## Toxoplasma gondii ribosomal RNA large subunit methyltransferase J protein (TGGT1_207990) [transcript=TGGT1_207990-t26_1]

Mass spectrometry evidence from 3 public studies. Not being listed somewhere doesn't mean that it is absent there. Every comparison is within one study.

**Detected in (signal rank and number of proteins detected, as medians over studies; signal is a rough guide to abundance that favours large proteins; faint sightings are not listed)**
• tachyzoites [rank 1400 of 4800 (2 studies, 1400 to 1500)]
• cultured cells [rank 1700 of 2600 (1 study)]

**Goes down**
• iron depletion (deferoxamine) vs control — Toxoplasma gondii GT1 tachyzoites purified from infected human foreskin fibroblast cultures — 2-fold (n=3)